PF3D7_1248500 (Bax inhibitor 1, putative), Plasmodium falciparum

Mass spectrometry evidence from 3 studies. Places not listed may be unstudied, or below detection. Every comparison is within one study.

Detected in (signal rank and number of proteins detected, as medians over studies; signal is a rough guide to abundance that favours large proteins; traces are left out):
• gametocytes; rank 1000 of 4300 (1 study)
• asexual blood stage (Plasmodium falciparum with Homo sapiens); rank 2400 of 5900 (1 study)
• cultured cells; rank 2200 of 4100 (1 study)

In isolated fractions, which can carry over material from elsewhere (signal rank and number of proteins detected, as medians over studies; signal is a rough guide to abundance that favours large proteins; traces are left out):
• gametocytes, 25-35% sucrose fraction; rank 260 of 1600 (1 study)
• gametocytes, 35-45% sucrose fraction; rank 430 of 1700 (1 study)
• gametocytes, 45-60% sucrose fraction; rank 490 of 1700 (1 study)

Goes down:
• Plasmodium falciparum gametocytes in cultured human red blood cells | GD1 knockout vs wild type, day 3 | 1.6× (n=5)